**Mcm7 DNA replication licensing factor MCM7, Rattus norvegicus**

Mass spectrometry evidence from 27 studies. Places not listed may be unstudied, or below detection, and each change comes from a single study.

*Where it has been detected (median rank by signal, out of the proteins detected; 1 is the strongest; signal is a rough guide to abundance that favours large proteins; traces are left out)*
- heart primordium — rank 140 of 7200 (1 study)
- thymus — rank 120 of 3800 (1 study)
- primitive heart tube — rank 260 of 7100 (1 study)
- astrocytes — rank 260 of 3700 (1 study)
- RCS cells — rank 260 of 3400 (1 study)
- R28 cells — rank 290 of 4200 (1 study)
- INS-1 cells — rank 340 of 5000 (1 study)
- INS-1E cells — rank 440 of 6300 (2 studies, 420 to 470)
- ovary — rank 460 of 2400 (1 study)
- NR8383 cells — rank 1000 of 6000 (1 study)
- oligodendrocyte precursor cells — rank 820 of 3400 (1 study)
- PC12 cells — rank 940 of 3700 (2 studies, 450 to 1400)
- Sertoli cells — rank 1000 of 4400 (1 study)
- spermatids — rank 1000 of 4200 (1 study)
- spermatocytes — rank 1100 of 4300 (1 study)
- cultured neuronal cells — rank 1500 of 6300 (1 study)
- atrial cardiomyocytes — rank 1300 of 4400 (1 study)
- cardiac fibroblasts — rank 1100 of 2800 (1 study)
- cardiomyocytes — rank 1600 of 4000 (3 studies, 820 to 2800)
- right ventricle — rank 2300 of 5300 (1 study)
- testis — rank 2500 of 5600 (1 study)
- cardiomyocyte-neuron co-culture — rank 1700 of 2500 (1 study)
- lung — rank 3400 of 7600 (2 studies, 3400 to 3500)
- left atrium — rank 3400 of 5600 (1 study)
- right atrium — rank 3800 of 5700 (1 study)
- bone marrow mesenchymal stromal cells — rank 4600 of 7300 (1 study)

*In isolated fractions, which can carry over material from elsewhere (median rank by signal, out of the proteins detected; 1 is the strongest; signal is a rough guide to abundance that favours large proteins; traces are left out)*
- INS-1E cells, nucleus — rank 350 of 9300 (1 study)
- INS-1E cells, cytoplasm — rank 300 of 6800 (1 study)
- L6 myoblasts, membranes — rank 410 of 6200 (1 study)
- INS-1E cells, membranes — rank 1500 of 9300 (1 study)

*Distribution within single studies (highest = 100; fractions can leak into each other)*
- fractions of INS-1E cells: nucleus 100, cytoplasm 90, whole 46, membranes 10

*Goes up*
- Tbx18 transduction vs GFP transduction, in neonatal rat ventricular myocytes in culture: 1.6× (n=5)

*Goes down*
- 6 days of differentiation vs undifferentiated, in primary oligodendrocyte precursor cells from neonatal rat cortex, differentiated in culture: 3.3× (n=2)

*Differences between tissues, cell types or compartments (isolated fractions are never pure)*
- cardiac fibroblasts vs cardiomyocytes, in Rattus norvegicus: 1.7× lower (n=3)
- defect callus with scaffold vs contralateral bone, non-diabetic rats, 21 days, in femoral bone tissue of rats: 1.6× lower (n=4)
- defect callus with scaffold vs contralateral bone, diabetic rats, 21 days, in femoral bone tissue of rats: 1.9× lower (n=4)
- membrane fraction vs total lysate, in Rattus norvegicus INS-1E cells: 5.6× lower (n=3)
- nucleus vs total lysate, in Rattus norvegicus INS-1E cells: 2× higher (n=3)
- testis vs kidney, in Rattus norvegicus: 4× higher (n=4)